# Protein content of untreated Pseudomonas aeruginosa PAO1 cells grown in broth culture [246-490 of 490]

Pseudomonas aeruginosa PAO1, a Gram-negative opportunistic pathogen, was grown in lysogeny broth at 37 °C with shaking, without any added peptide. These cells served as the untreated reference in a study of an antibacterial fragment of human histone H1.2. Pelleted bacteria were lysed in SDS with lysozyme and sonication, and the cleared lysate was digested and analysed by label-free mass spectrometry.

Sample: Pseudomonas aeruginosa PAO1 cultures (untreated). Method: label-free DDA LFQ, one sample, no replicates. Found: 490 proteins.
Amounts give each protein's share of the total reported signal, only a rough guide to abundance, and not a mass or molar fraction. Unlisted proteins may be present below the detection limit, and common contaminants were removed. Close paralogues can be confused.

| gene name | description | amount (%) |
| --- | --- | --- |
| accD | Acetyl-coenzyme A carboxylase carboxyl transferase subunit beta | 0.085 |
| murA | UDP-N-acetylglucosamine 1-carboxyvinyltransferase | 0.085 |
| bkdA1 | 2-oxoisovalerate dehydrogenase subunit alpha | 0.085 |
| cysB | Transcriptional regulator CysB | 0.084 |
| adhC | S-(hydroxymethyl)glutathione dehydrogenase | 0.084 |
| adk | Adenylate kinase | 0.084 |
| fadB | Fatty acid oxidation complex subunit alpha | 0.083 |
| tktA | Transketolase | 0.082 |
| PA4907 | Probable short-chain dehydrogenase | 0.082 |
| spuC | Putrescine--pyruvate aminotransferase | 0.082 |
| vfr | cAMP-activated global transcriptional regulator Vfr | 0.081 |
| frr | Ribosome-recycling factor | 0.08 |
| PA3313 | Solute-binding protein family 3/N-terminal domain-containing protein | 0.08 |
| lptF | Lipotoxon F, LptF | 0.08 |
| PA5303 | RidA family protein | 0.079 |
| opgG | Glucans biosynthesis protein G | 0.079 |
| fleQ | Transcriptional regulator FleQ | 0.078 |
| fur | Ferric uptake regulation protein | 0.075 |
| nqrF | Na(+)-translocating NADH-quinone reductase subunit F | 0.075 |
| rplO | Large ribosomal subunit protein uL15 | 0.073 |
| carB | Carbamoyl phosphate synthase large chain | 0.072 |
| maeA | NAD-dependent malic enzyme | 0.072 |
| gcvP1 | Glycine dehydrogenase (decarboxylating) 1 | 0.072 |
| prpC | Citrate synthase | 0.072 |
| secD | Protein translocase subunit SecD | 0.071 |
| dadA1 | D-amino acid dehydrogenase 1 | 0.07 |
| ltaE | Low specificity L-threonine aldolase | 0.07 |
| gcvT2 | aminomethyltransferase | 0.07 |
| PA2554 | Probable short-chain dehydrogenase | 0.07 |
| cysK | Cysteine synthase | 0.069 |
| gyrA | DNA gyrase subunit A | 0.069 |
| PA4333 | Fumarate hydratase class I | 0.069 |
| hemN | Oxygen-independent coproporphyrinogen III oxidase | 0.069 |
| lptH | Lipopolysaccharide export system protein LptH | 0.069 |
| secA | Protein translocase subunit SecA | 0.069 |
| hflK | Protein HflK | 0.069 |
| secF | Protein translocase subunit SecF | 0.068 |
| amiE | Aliphatic amidase | 0.067 |
| purU1 | Formyltetrahydrofolate deformylase | 0.067 |
| thrS | Threonine--tRNA ligase | 0.066 |
| valS | Valine--tRNA ligase | 0.066 |
| nuoE | NADH-quinone oxidoreductase subunit E | 0.066 |
| rplJ | Large ribosomal subunit protein uL10 | 0.066 |
| glmM | Phosphoglucosamine mutase | 0.066 |
| lysS | Lysine--tRNA ligase | 0.066 |
| tyrS2 | Tyrosine--tRNA ligase 2 | 0.065 |
| mqo2 | Probable malate:quinone oxidoreductase 2 | 0.065 |
| osmE | Osmotically inducible lipoprotein OsmE | 0.064 |
| mliC | Membrane-bound lysozyme inhibitor of C-type lysozyme | 0.064 |
| mreB | Cell shape-determining protein MreB | 0.063 |
| PA1551 | Probable ferredoxin | 0.063 |
| purD | Phosphoribosylamine--glycine ligase | 0.062 |
| PA3286 | Beta-ketodecanoyl-[acyl-carrier-protein] synthase | 0.062 |
| PA3647 | Skp-like protein | 0.062 |
| nuoC | NADH-quinone oxidoreductase subunit C/D | 0.062 |
| fadA | 3-ketoacyl-CoA thiolase | 0.062 |
| fadD1 | Long-chain-fatty-acid--CoA ligase | 0.061 |
| lon | Lon protease | 0.061 |
| hpd | 4-hydroxyphenylpyruvate dioxygenase | 0.061 |
| fbp | Fructose-1,6-bisphosphatase class 1 | 0.061 |
| map | Methionine aminopeptidase | 0.061 |
| lpxC | UDP-3-O-acyl-N-acetylglucosamine deacetylase | 0.06 |
| ubiE | Ubiquinone/menaquinone biosynthesis C-methyltransferase UbiE | 0.06 |
| glnS | Glutamine--tRNA ligase | 0.06 |
| lysC | Aspartokinase | 0.059 |
| ftsH | ATP-dependent zinc metalloprotease FtsH | 0.059 |
| phhB | Pterin-4-alpha-carbinolamine dehydratase | 0.059 |
| ppiA | Peptidyl-prolyl cis-trans isomerase A | 0.059 |
| PA4100 | Probable dehydrogenase | 0.059 |
| opr86 | Outer membrane protein assembly factor BamA | 0.059 |
| metG | Methionine--tRNA ligase | 0.059 |
| gyrB | DNA gyrase subunit B | 0.059 |
| bkdB | Lipoamide acyltransferase component of branched-chain alpha-keto acid dehydrogenase complex | 0.059 |
| msrA | Peptide methionine sulfoxide reductase MsrA | 0.058 |
| PA0317 | FAD-binding PCMH-type domain-containing protein | 0.057 |
| ychF | Ribosome-binding ATPase YchF | 0.057 |
| pepN | Aminopeptidase N | 0.057 |
| oprB | Porin B | 0.057 |
| hemL | Glutamate-1-semialdehyde 2,1-aminomutase | 0.056 |
| PA4701 | Aminoglycoside phosphotransferase domain-containing protein | 0.056 |
| liuA | Isovaleryl-CoA dehydrogenase, mitochondrial | 0.056 |
| ileS | Isoleucine--tRNA ligase | 0.056 |
| PA1579 | Uncharacterized protein PA1579 | 0.055 |
| rpsJ | Small ribosomal subunit protein uS10 | 0.055 |
| PA0070 | Glycine zipper domain-containing protein | 0.055 |
| betA | Oxygen-dependent choline dehydrogenase | 0.055 |
| PA4426 | BON domain-containing protein | 0.054 |
| purM | Phosphoribosylformylglycinamidine cyclo-ligase | 0.054 |
| pheT | Phenylalanine--tRNA ligase beta subunit | 0.054 |
| purC | Phosphoribosylaminoimidazole-succinocarboxamide synthase | 0.053 |
| serC | Phosphoserine aminotransferase | 0.053 |
| yidC | Membrane protein insertase YidC | 0.053 |
| fimV | Motility hub protein FimV | 0.052 |
| atpG | ATP synthase gamma chain | 0.052 |
| purL | Phosphoribosylformylglycinamidine synthase | 0.051 |
| PA1767 | Inactive transglutaminase fused to 7 transmembrane helices | 0.051 |
| PA2815 | Acyl-coenzyme A dehydrogenase | 0.051 |
| mexB | Multidrug resistance protein MexB | 0.05 |
| PA5076 | Probable binding protein component of ABC transporter | 0.05 |
| PA5435 | Probable transcarboxylase subunit | 0.049 |
| metZ | O-succinylhomoserine sulfhydrylase | 0.049 |
| spuE | Spermidine-binding periplasmic protein SpuE | 0.049 |
| asd | Aspartate-semialdehyde dehydrogenase | 0.048 |
| pilH | Protein PilH | 0.048 |
| algC | Phosphomannomutase/phosphoglucomutase | 0.048 |
| pilJ | Protein PilJ | 0.048 |
| gpmI | 2,3-bisphosphoglycerate-independent phosphoglycerate mutase | 0.048 |
| pslE | PslE | 0.048 |
| gcd | Glucose dehydrogenase | 0.047 |
| pepP | Aminopeptidase P | 0.047 |
| obg | GTPase Obg | 0.047 |
| astB | N-succinylarginine dihydrolase | 0.047 |
| PA5005 | Probable carbamoyl transferase | 0.047 |
| grpE | Protein GrpE | 0.047 |
| fabZ | 3-hydroxyacyl-[acyl-carrier-protein] dehydratase FabZ | 0.046 |
| gltX | Glutamate--tRNA ligase | 0.046 |
| PA3613 | Xylulose 5-phosphate/Fructose 6-phosphate phosphoketolase N-terminal domain-containing protein | 0.046 |
| crc | Catabolite repression control protein | 0.046 |
| nrdB | Ribonucleoside-diphosphate reductase subunit beta | 0.046 |
| purE | N5-carboxyaminoimidazole ribonucleotide mutase | 0.046 |
| PA0745 | Probable enoyl-CoA hydratase/isomerase | 0.045 |
| hutU | Urocanate hydratase | 0.044 |
| glyQ | Glycine--tRNA ligase alpha subunit | 0.044 |
| bfrB | Bacterioferritin BfrB | 0.044 |
| PA3614 | MBL fold metallo-hydrolase | 0.043 |
| metF | Methylenetetrahydrofolate reductase | 0.043 |
| glnK | Nitrogen regulatory protein P-II 2 | 0.043 |
| purH | Bifunctional purine biosynthesis protein PurH | 0.043 |
| ggt | Glutathione hydrolase proenzyme | 0.043 |
| PA1064 | Lipoprotein | 0.043 |
| argC | N-acetyl-gamma-glutamyl-phosphate reductase | 0.043 |
| infC | Translation initiation factor IF-3 | 0.042 |
| PA2504 | DUF2185 domain-containing protein | 0.042 |
| proA | Gamma-glutamyl phosphate reductase | 0.042 |
| pslB | mannose-1-phosphate guanylyltransferase | 0.041 |
| aroC | Chorismate synthase | 0.041 |
| PA4015 | MaoC-like domain-containing protein | 0.041 |
| secY | Protein translocase subunit SecY | 0.041 |
| leuA | 2-isopropylmalate synthase | 0.041 |
| PA0744 | 3-hydroxyisobutyryl-CoA hydrolase | 0.041 |
| leuS | Leucine--tRNA ligase | 0.04 |
| ilvD | Dihydroxy-acid dehydratase | 0.04 |
| astD | N-succinylglutamate 5-semialdehyde dehydrogenase | 0.039 |
| lptD | LPS-assembly protein LptD | 0.039 |
| typA | Large ribosomal subunit assembly factor BipA | 0.039 |
| mnmA | tRNA-specific 2-thiouridylase MnmA | 0.039 |
| metY | Homocysteine synthase | 0.038 |
| purK | N5-carboxyaminoimidazole ribonucleotide synthase | 0.038 |
| dapB | 4-hydroxy-tetrahydrodipicolinate reductase | 0.038 |
| tal | Transaldolase | 0.037 |
| recA | Protein RecA | 0.037 |
| xenB | Xenobiotic reductase | 0.037 |
| PA5257 | HemY N-terminal domain-containing protein | 0.036 |
| fabY | Beta-ketoacyl-[acyl-carrier-protein] synthase FabY | 0.036 |
| PA4474 | Metalloprotease TldD | 0.036 |
| ftsZ | Cell division protein FtsZ | 0.036 |
| hldE | Bifunctional protein HldE | 0.036 |
| pheS | Phenylalanine--tRNA ligase alpha subunit | 0.035 |
| serS | Serine--tRNA ligase | 0.035 |
| edd | Phosphogluconate dehydratase | 0.035 |
| PA5134 | Probable carboxyl-terminal protease | 0.035 |
| PA0460 | DUF2780 domain-containing protein | 0.035 |
| PA1458 | Chemotaxis protein CheA | 0.034 |
| PA5232 | Membrane fusion protein biotin-lipoyl like domain-containing protein | 0.034 |
| carA | Carbamoyl phosphate synthase small chain | 0.034 |
| ackA | Acetate kinase | 0.034 |
| nqrA | Na(+)-translocating NADH-quinone reductase subunit A | 0.034 |
| pntAA | proton-translocating NAD(P)(+) transhydrogenase | 0.034 |
| prlC | oligopeptidase A | 0.033 |
| alaS | Alanine--tRNA ligase | 0.033 |
| suhB | Nus factor SuhB | 0.033 |
| qor | Quinone oxidoreductase | 0.033 |
| PA0020 | LysM domain-containing protein | 0.033 |
| yfiB | Outer-membrane lipoprotein YfiB | 0.033 |
| pyrH | Uridylate kinase | 0.033 |
| ilvA1 | L-threonine dehydratase | 0.032 |
| PA1750 | Phospho-2-dehydro-3-deoxyheptonate aldolase | 0.032 |
| topA | DNA topoisomerase 1 | 0.032 |
| nuoF | NADH-quinone oxidoreductase subunit F | 0.032 |
| cysS | Cysteine--tRNA ligase | 0.032 |
| estA | Esterase EstA | 0.031 |
| ibpA | Heat-shock protein IbpA | 0.031 |
| PA5436 | Biotin carboxylase | 0.031 |
| nrdJa | Vitamin B12-dependent ribonucleotide reductase | 0.03 |
| pctA/pctC | Methyl-accepting chemotaxis protein PctA | 0.03 |
| PA3723 | Probable FMN oxidoreductase | 0.03 |
| cysM | Cysteine synthase B | 0.03 |
| apeB | Probable M18 family aminopeptidase 2 | 0.029 |
| speE1 | Polyamine aminopropyltransferase 1 | 0.029 |
| PA5201 | S1 motif domain-containing protein | 0.029 |
| rmlA | Glucose-1-phosphate thymidylyltransferase | 0.029 |
| PA2776 | FAD dependent oxidoreductase domain-containing protein | 0.029 |
| PA3922 | Uncharacterized protein PA3922 | 0.029 |
| pyrC' | Dihydroorotase-like protein | 0.028 |
| hisS | Histidine--tRNA ligase | 0.028 |
| ppk | Polyphosphate kinase | 0.028 |
| PA2204 | Probable binding protein component of ABC transporter | 0.028 |
| rnr | Ribonuclease R | 0.028 |
| ribB | 3,4-dihydroxy-2-butanone 4-phosphate synthase | 0.028 |
| rho | Transcription termination factor Rho | 0.028 |
| prc | Periplasmic tail-specific protease | 0.028 |
| hisG | ATP phosphoribosyltransferase | 0.027 |
| rhlB | ATP-dependent RNA helicase RhlB | 0.027 |
| hldD | ADP-L-glycero-D-manno-heptose-6-epimerase | 0.027 |
| PA0794 | aconitate hydratase | 0.027 |
| murD | UDP-N-acetylmuramoylalanine--D-glutamate ligase | 0.027 |
| aer | Methyl-accepting chemotaxis protein Aer | 0.026 |
| lepA | Elongation factor 4 | 0.026 |
| argH | Argininosuccinate lyase | 0.026 |
| purB | Adenylosuccinate lyase | 0.026 |
| atpF | ATP synthase subunit b | 0.026 |
| ftsA | Cell division protein FtsA | 0.025 |
| hisB | Imidazoleglycerol-phosphate dehydratase | 0.025 |
| clpX | ATP-dependent Clp protease ATP-binding subunit ClpX | 0.024 |
| kdsA | 2-dehydro-3-deoxyphosphooctonate aldolase | 0.023 |
| parC | DNA topoisomerase 4 subunit A | 0.023 |
| PA0469 | Protein phosphatase 2C domain-containing protein | 0.023 |
| prfC | Peptide chain release factor 3 | 0.023 |
| pgi | Glucose-6-phosphate isomerase | 0.023 |
| hisZ | ATP phosphoribosyltransferase regulatory subunit | 0.023 |
| deaD | ATP-dependent RNA helicase DeaD | 0.022 |
| surA | Chaperone SurA | 0.022 |
| rluB | Ribosomal large subunit pseudouridine synthase B | 0.022 |
| narG | nitrate reductase (quinone) | 0.021 |
| dadX | Alanine racemase, catabolic | 0.021 |
| murC | UDP-N-acetylmuramate--L-alanine ligase | 0.021 |
| gor | Glutathione reductase | 0.021 |
| PA3972 | Probable acyl-CoA dehydrogenase | 0.02 |
| glmU | Bifunctional protein GlmU | 0.02 |
| prpB | 2-methylisocitrate lyase | 0.02 |
| fabF1 | 3-oxoacyl-[acyl-carrier-protein] synthase 2 | 0.02 |
| kdsD | Arabinose 5-phosphate isomerase KdsD | 0.019 |
| cysD | Sulfate adenylyltransferase subunit 2 | 0.019 |
| glpK2 | Glycerol kinase 2 | 0.018 |
| algR | Positive alginate biosynthesis regulatory protein | 0.018 |
| pilO | Type IV pilus inner membrane component PilO | 0.018 |
| PA0446 | CoA transferase | 0.017 |
| oprM | Outer membrane protein OprM | 0.017 |
| PA0295 | Probable periplasmic polyamine binding protein | 0.017 |
| ldh | Leucine dehydrogenase | 0.017 |
| murF | UDP-N-acetylmuramoyl-tripeptide--D-alanyl-D-alanine ligase | 0.017 |
| gcvT | Aminomethyltransferase | 0.016 |
| parE | DNA topoisomerase 4 subunit B | 0.015 |
| folD | Bifunctional protein FolD | 0.014 |
| tlpQ | Methyl-accepting chemotaxis protein TlpQ | 0.013 |